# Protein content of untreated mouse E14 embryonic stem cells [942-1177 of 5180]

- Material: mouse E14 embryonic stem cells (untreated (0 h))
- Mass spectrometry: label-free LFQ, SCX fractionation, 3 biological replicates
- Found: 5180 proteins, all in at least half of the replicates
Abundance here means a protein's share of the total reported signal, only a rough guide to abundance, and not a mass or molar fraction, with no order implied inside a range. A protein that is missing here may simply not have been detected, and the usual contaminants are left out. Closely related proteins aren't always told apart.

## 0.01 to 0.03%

| gene | accession | name |
| --- | --- | --- |
| Aatf | Q9JKX4 | Protein AATF |
| Adprh | P54923 | ADP-ribosylhydrolase ARH1 |
| Agps | Q8C0I1 | Alkyldihydroxyacetonephosphate synthase, peroxisomal |
| Akap1 | O08715 | A-kinase anchor protein 1, mitochondrial |
| Aldh7a1 | Q9DBF1 | Alpha-aminoadipic semialdehyde dehydrogenase |
| Ankhd1 | E9PUR0 | Ankyrin repeat and KH domain containing 1 |
| Ap2a1 | P17426 | AP-2 complex subunit alpha-1 |
| Ap2a2 | P17427 | AP-2 complex subunit alpha-2 |
| Arf1/Arf3/Arf2 | P84078 | ADP-ribosylation factor 1 |
| Arid1a | A2BH40 | AT-rich interactive domain-containing protein 1A |
| Arl3 | Q9WUL7 | ADP-ribosylation factor-like protein 3 |
| Atp6v1a | P50516 | V-type proton ATPase catalytic subunit A |
| Basp1 | Q91XV3 | Brain acid soluble protein 1 |
| Bax | Q07813 | Apoptosis regulator BAX |
| Bclaf1 | Q8K019 | Bcl-2-associated transcription factor 1 |
| Bop1 | P97452 | Ribosome biogenesis protein BOP1 |
| Brd4 | Q9ESU6 | Bromodomain-containing protein 4 |
| Btf3l4 | Q9CQH7 | Transcription factor BTF3 homolog 4 |
| Bysl | O54825 | Bystin |
| Bzw2 | Q91VK1 | eIF5-mimic protein 1 |
| Calu | O35887 | Calumenin |
| Cbx1 | P83917 | Chromobox protein homolog 1 |
| Ccar1 | Q8CH18 | Cell division cycle and apoptosis regulator protein 1 |
| Cdc40 | Q9DC48 | Pre-mRNA-processing factor 17 |
| Cdc73 | Q8JZM7 | Parafibromin |
| Cdk11b | P24788 | Cyclin-dependent kinase 11B |
| Cdk12 | Q14AX6 | Cyclin-dependent kinase 12 |
| Chordc1 | Q9D1P4 | Cysteine and histidine-rich domain-containing protein 1 |
| Clic1 | Q9Z1Q5 | Chloride intracellular channel protein 1 |
| Clic4 | Q9QYB1 | Chloride intracellular channel protein 4 |
| Clns1a | Q61189 | Methylosome subunit pICln |
| Clpx | Q9JHS4 | ATP-dependent clpX-like chaperone, mitochondrial |
| Cmpk1 | Q9DBP5 | UMP-CMP kinase |
| Cobl | Q5NBX1 | Protein cordon-bleu |
| Cops5 | O35864 | COP9 signalosome complex subunit 5 |
| Coq6 | Q8R1S0 | Ubiquinone biosynthesis monooxygenase COQ6, mitochondrial |
| Cox4i1 | P19783 | Cytochrome c oxidase subunit 4 isoform 1, mitochondrial |
| Cox5b | P19536 | Cytochrome c oxidase subunit 5B, mitochondrial |
| Cox6c | Q9CPQ1 | Cytochrome c oxidase subunit 6C |
| Csrp2 | P97314 | Cysteine and glycine-rich protein 2 |
| Cul5 | Q9D5V5 | Cullin-5 |
| Cyb5r3 | Q9DCN2 | NADH-cytochrome b5 reductase 3 |
| Dazap1 | Q9JII5 | DAZ-associated protein 1 |
| Dctn2 | Q99KJ8 | Dynactin subunit 2 |
| Ddx19a | Q61655 | ATP-dependent RNA helicase DDX19A |
| Ddx23 | D3Z0M9 | Probable ATP-dependent RNA helicase DDX23 |
| Ddx47 | Q9CWX9 | Probable ATP-dependent RNA helicase DDX47 |
| Ddx51 | Q6P9R1 | ATP-dependent RNA helicase DDX51 |
| Ddx56 | Q9D0R4 | Probable ATP-dependent RNA helicase DDX56 |
| Dhx8 | A2A4P0 | ATP-dependent RNA helicase DHX8 |
| Diaph1 | O08808 | Protein diaphanous homolog 1 |
| Dido1 | Q8C9B9 | Death-inducer obliterator 1 |
| Dnajc13 | D4AFX7 | DnaJ heat shock protein family (Hsp40) member C13 |
| Dnm2 | P39054 | Dynamin-2 |
| Dpysl3 | Q62188 | Dihydropyrimidinase-related protein 3 |
| Dtymk | P97930 | Thymidylate kinase |
| Dync1li1 | Q8R1Q8 | Cytoplasmic dynein 1 light intermediate chain 1 |
| Ebna1bp2 | Q9D903 | Probable rRNA-processing protein EBP2 |
| Edf1 | Q9JMG1 | Endothelial differentiation-related factor 1 |
| Eif2b3 | B1AUN2 | Translation initiation factor eIF2B subunit gamma |
| Eif2d | Q61211 | Eukaryotic translation initiation factor 2D |
| Epha2 | Q03145 | Ephrin type-A receptor 2 |
| Esf1 | Q3V1V3 | ESF1 homolog |
| Exosc10 | P56960 | Exosome complex component 10 |
| Fabp5 | Q05816 | Fatty acid-binding protein 5 |
| Fam169a | Q5XG69 | Soluble lamin-associated protein of 75 kDa |
| Fam98b | Q80VD1 | Protein FAM98B |
| Fblim1 | Q71FD7 | Filamin-binding LIM protein 1 |
| Fip1l1 | Q9D824 | Pre-mRNA 3'-end-processing factor FIP1 |
| Gatad2a | Q8CHY6 | Transcriptional repressor p66 alpha |
| Gatad2b | Q8VHR5 | Transcriptional repressor p66-beta |
| Gcsh | Q91WK5 | Glycine cleavage system H protein, mitochondrial |
| Glyr1 | Q922P9 | Cytokine-like nuclear factor N-PAC |
| Gnl2 | Q99LH1 | Nucleolar GTP-binding protein 2 |
| Gnl3l | Q6PGG6 | Guanine nucleotide-binding protein-like 3-like protein |
| Gnpda1 | O88958 | Glucosamine-6-phosphate deaminase 1 |
| Gpx1 | P11352 | Glutathione peroxidase 1 |
| Grhpr | Q91Z53 | Glyoxylate reductase/hydroxypyruvate reductase |
| Gsr | P47791 | Glutathione reductase, mitochondrial |
| Gstm1 | P10649 | Glutathione S-transferase Mu 1 |
| Hmbs | P22907 | Porphobilinogen deaminase |
| Hsd17b4 | P51660 | Peroxisomal multifunctional enzyme type 2 |
| Hspa14 | Q99M31 | Heat shock 70 kDa protein 14 |
| Ide | Q9JHR7 | Insulin-degrading enzyme |
| Incenp | Q9WU62 | Inner centromere protein |
| Itga6 | Q61739 | Integrin alpha-6 |
| Itgb1 | P09055 | Integrin beta-1 |
| Itpa | Q9D892 | Inosine triphosphate pyrophosphatase |
| Jade1 | Q6ZPI0 | Protein Jade-1 |
| Jpt2 | Q6PGH2 | Jupiter microtubule associated homolog 2 |
| Kansl3 | A2RSY1 | KAT8 regulatory NSL complex subunit 3 |
| Kdm1a | Q6ZQ88 | Lysine-specific histone demethylase 1A |
| Kdm5b | Q80Y84 | Lysine-specific demethylase 5B |
| Kif20b | Q80WE4 | Kinesin-like protein KIF20B |
| Kif22 | Q3V300 | Kinesin-like protein KIF22 |
| Kif2c | Q922S8 | Kinesin-like protein KIF2C |
| Kpna3 | O35344 | Importin subunit alpha-4 |
| Lig3 | P97386 | DNA ligase 3 |
| Lrrc47 | Q505F5 | Leucine-rich repeat-containing protein 47 |
| Lsm7 | Q9CQQ8 | U6 snRNA-associated Sm-like protein LSm7 |
| Ltv1 | Q6NSQ7 | Protein LTV1 homolog |
| Luc7l3 | Q5SUF2 | Luc7-like protein 3 |
| Lypla1 | P97823 | Acyl-protein thioesterase 1 |
| Mak16 | Q8BGS0 | Protein MAK16 homolog |
| Map1b | P14873 | Microtubule-associated protein 1B |
| Map2k1 | P31938 | Dual specificity mitogen-activated protein kinase kinase 1 |
| Marcksl1 | P28667 | MARCKS-related protein |
| Mcts1 | Q9DB27 | Malignant T-cell-amplified sequence 1 |
| Mdc1 | Q5PSV9 | Mediator of DNA damage checkpoint protein 1 |
| Metap1 | Q8BP48 | Methionine aminopeptidase 1 |
| Mga | A2AWL7 | MAX gene-associated protein |
| Mov10 | P23249 | Putative helicase MOV-10 |
| Mrpl1 | Q99N96 | Large ribosomal subunit protein uL1m |
| Mtpn | P62774 | Myotrophin |
| Nacc1 | Q7TSZ8 | Nucleus accumbens-associated protein 1 |
| Napa | Q9DB05 | Alpha-soluble NSF attachment protein |
| Ndufv1 | Q91YT0 | NADH dehydrogenase [ubiquinone] flavoprotein 1, mitochondrial |
| Nfu1 | Q9QZ23 | NFU1 iron-sulfur cluster scaffold homolog, mitochondrial |
| Nop10 | Q9CQS2 | H/ACA ribonucleoprotein complex subunit 3 |
| Nrdc | Q8BHG1 | Nardilysin |
| Nsd1 | O88491 | Histone-lysine N-methyltransferase, H3 lysine-36 specific |
| Nup133 | Q8R0G9 | Nuclear pore complex protein Nup133 |
| Nup155 | Q99P88 | Nuclear pore complex protein Nup155 |
| Nup205 | A0A0J9YUD5 | Nucleoporin 205 |
| Oga | Q9EQQ9 | Protein O-GlcNAcase |
| Pafah1b1 | P63005 | Platelet-activating factor acetylhydrolase IB subunit beta |
| Pdhx | Q8BKZ9 | Pyruvate dehydrogenase protein X component, mitochondrial |
| Pfdn1 | Q9CWM4 | Prefoldin subunit 1 |
| Pfdn4 | Q3UWL8 | Prefoldin subunit 4 |
| Pgls | Q9CQ60 | 6-phosphogluconolactonase |
| Phf5a | P83870 | PHD finger-like domain-containing protein 5A |
| Picalm | Q7M6Y3 | Phosphatidylinositol-binding clathrin assembly protein |
| Pin1 | Q9QUR7 | Peptidyl-prolyl cis-trans isomerase NIMA-interacting 1 |
| Pnn | O35691 | Pinin |
| Pno1 | Q9CPS7 | RNA-binding protein PNO1 |
| Poldip3 | Q8BG81 | Polymerase delta-interacting protein 3 |
| Polr2e | Q80UW8 | DNA-directed RNA polymerases I, II, and III subunit RPABC1 |
| Pou5f1 | P20263 | POU domain, class 5, transcription factor 1 |
| Ppat | Q8CIH9 | Amidophosphoribosyltransferase |
| Ppp1r12a | Q9DBR7 | Protein phosphatase 1 regulatory subunit 12A |
| Ppp2r1b | Q7TNP2 | Serine/threonine-protein phosphatase 2A 65 kDa regulatory subunit A beta isoform |
| Ppp2r5d | Q7TNL5 | Serine/threonine-protein phosphatase 2A 56 kDa regulatory subunit |
| Prpf31 | Q8CCF0 | U4/U6 small nuclear ribonucleoprotein Prp31 |
| Prps1 | Q9D7G0 | Ribose-phosphate pyrophosphokinase 1 |
| Prpsap2 | Q8R574 | Phosphoribosyl pyrophosphate synthase-associated protein 2 |
| Psmb4 | P99026 | Proteasome subunit beta type-4 |
| Psmb5 | O55234 | Proteasome subunit beta type-5 |
| Psmb6 | Q60692 | Proteasome subunit beta type-6 |
| Ptrh2 | Q8R2Y8 | Peptidyl-tRNA hydrolase 2, mitochondrial |
| Pym1 | Q8CHP5 | Partner of Y14 and mago |
| Rab18 | P35293 | Ras-related protein Rab-18 |
| Rab1b | Q9D1G1 | Ras-related protein Rab-1B |
| Racgap1 | Q9WVM1 | Rac GTPase-activating protein 1 |
| Raver1 | Q9CW46 | Ribonucleoprotein PTB-binding 1 |
| Rbm19 | Q8R3C6 | Probable RNA-binding protein 19 |
| Rbm27 | Q5SFM8 | RNA-binding protein 27 |
| Rcl1 | Q9JJT0 | RNA 3'-terminal phosphate cyclase-like protein |
| Rfc1 | P35601 | Replication factor C subunit 1 |
| Rfc2 | Q9WUK4 | Replication factor C subunit 2 |
| Rhoa | Q9QUI0 | Transforming protein RhoA |
| Rnmt | Q9D0L8 | mRNA cap guanine-N(7) methyltransferase |
| Rnps1 | Q99M28 | RNA-binding protein with serine-rich domain 1 |
| Rpap3 | Q9D706 | RNA polymerase II-associated protein 3 |
| Rpn2 | Q9DBG6 | Dolichyl-diphosphooligosaccharide--protein glycosyltransferase subunit 2 |
| Rprd1b | Q9CSU0 | Regulation of nuclear pre-mRNA domain-containing protein 1B |
| Rps15 | P62843 | Small ribosomal subunit protein uS19 |
| Rrbp1 | Q99PL5 | Ribosome-binding protein 1 |
| Rttn | Q8R4Y8 | Rotatin |
| Sart1 | Q9Z315 | U4/U6.U5 tri-snRNP-associated protein 1 |
| Sart3 | Q9JLI8 | Spliceosome associated factor 3, U4/U6 recycling protein |
| Scpep1 | Q920A5 | Retinoid-inducible serine carboxypeptidase |
| Sec24c | G3X972 | SEC24 homolog C, COPII coat complex component |
| Sec31a | Q3UPL0 | Protein transport protein Sec31A |
| Sephs1 | Q8BH69 | Selenide, water dikinase 1 |
| Sf3b6 | P59708 | Splicing factor 3B subunit 6 |
| Sfn | O70456 | 14-3-3 protein sigma |
| Sh3gl1 | Q62419 | Endophilin-A2 |
| Sin3a | Q60520 | Paired amphipathic helix protein Sin3a |
| Skic8 | Q9ERF3 | Superkiller complex protein 8 |
| Smarca4 | Q3TKT4 | SWI/SNF-related matrix-associated actin-dependent regulator of chromatin subfamily A member 4 |
| Smchd1 | Q6P5D8 | Structural maintenance of chromosomes flexible hinge domain-containing protein 1 |
| Smpd4 | Q6ZPR5 | Sphingomyelin phosphodiesterase 4 |
| Smu1 | Q3UKJ7 | WD40 repeat-containing protein SMU1 |
| Snrpe | P62305 | Small nuclear ribonucleoprotein E |
| Son | Q9QX47 | Protein SON |
| Srp14 | P16254 | Signal recognition particle 14 kDa protein |
| Srpk1 | O70551 | SRSF protein kinase 1 |
| Srrm1 | Q52KI8 | Serine/arginine repetitive matrix protein 1 |
| Sucla2 | Q9Z2I9 | Succinate--CoA ligase [ADP-forming] subunit beta, mitochondrial |
| Supt6h | Q62383 | Transcription elongation factor SPT6 |
| Tbc1d15 | Q9CXF4 | TBC1 domain family member 15 |
| Tbl3 | Q8C4J7 | Transducin beta-like protein 3 |
| Tcea3 | P23881 | Transcription elongation factor A protein 3 |
| Thoc1 | Q8R3N6 | THO complex subunit 1 |
| Tomm20 | Q9DCC8 | Mitochondrial import receptor subunit TOM20 homolog |
| Tpd52 | Q62393 | Tumor protein D52 |
| Tra2b | P62996 | Transformer-2 protein homolog beta |
| Trnt1 | Q8K1J6 | CCA tRNA nucleotidyltransferase 1, mitochondrial |
| Tuba4a | P68368 | Tubulin alpha-4A chain |
| Tubb3 | Q9ERD7 | Tubulin beta-3 chain |
| Twf1 | Q91YR1 | Twinfilin-1 |
| Txndc5 | Q91W90 | Thioredoxin domain-containing protein 5 |
| Ube2k | P61087 | Ubiquitin-conjugating enzyme E2 K |
| Ube4b | Q9ES00 | Ubiquitin conjugation factor E4 B |
| Ubfd1 | Q78JW9 | Ubiquitin domain-containing protein UBFD1 |
| Ubxn1 | Q922Y1 | UBX domain-containing protein 1 |
| Uchl1 | Q9R0P9 | Ubiquitin carboxyl-terminal hydrolase isozyme L1 |
| Uchl5 | Q9WUP7 | Ubiquitin carboxyl-terminal hydrolase isozyme L5 |
| Uggt1 | Q6P5E4 | UDP-glucose:glycoprotein glucosyltransferase 1 |
| Uhrf1 | Q8VDF2 | E3 ubiquitin-protein ligase UHRF1 |
| Urb1 | Q571H0 | Nucleolar pre-ribosomal-associated protein 1 |
| Usp15 | Q8R5H1 | Ubiquitin carboxyl-terminal hydrolase 15 |
| Usp48 | Q3V0C5 | Ubiquitin carboxyl-terminal hydrolase 48 |
| Utp18 | Q5SSI6 | U3 small nucleolar RNA-associated protein 18 homolog |
| Vat1 | Q62465 | Synaptic vesicle membrane protein VAT-1 homolog |
| Vcpip1 | Q8CDG3 | Deubiquitinating protein VCPIP1 |
| Xpo5 | Q924C1 | Exportin-5 |
| Xrn2 | Q9DBR1 | 5'-3' exoribonuclease 2 |
| Ybx3 | Q9JKB3 | Y-box-binding protein 3 |
| Yme1l1 | O88967 | ATP-dependent zinc metalloprotease YME1L1 |
| Ythdf2 | Q91YT7 | YTH domain-containing family protein 2 |
| Zbed5 | B2RPU8 | SCAN domain containing 3 |
| Zc3h15 | Q3TIV5 | Zinc finger CCCH domain-containing protein 15 |
| Zfr | O88532 | Zinc finger RNA-binding protein |
| Znf281 | Q99LI5 | Zinc finger protein 281 |
| Zpr1 | Q62384 | Zinc finger protein ZPR1 |

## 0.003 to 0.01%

| gene name | accession | protein |
| --- | --- | --- |
| Anxa11 | P97384 | Annexin A11 |
| Arpc2 | Q9CVB6 | Actin-related protein 2/3 complex subunit 2 |
| Ik | Q9Z1M8 | Protein Red |
| Mrps25 | Q9D125 | Small ribosomal subunit protein mS25 |
| Noc3l | Q8VI84 | Nucleolar complex protein 3 homolog |
| Tjp1 | P39447 | Tight junction protein 1 |
| Tomm5 | B1AXP6 | Mitochondrial import receptor subunit TOM5 homolog |
| Ubr5 | Q80TP3 | E3 ubiquitin-protein ligase UBR5 |
| Xpot | Q9CRT8 | Exportin-T |
| Zcchc8 | Q9CYA6 | Zinc finger CCHC domain-containing protein 8 |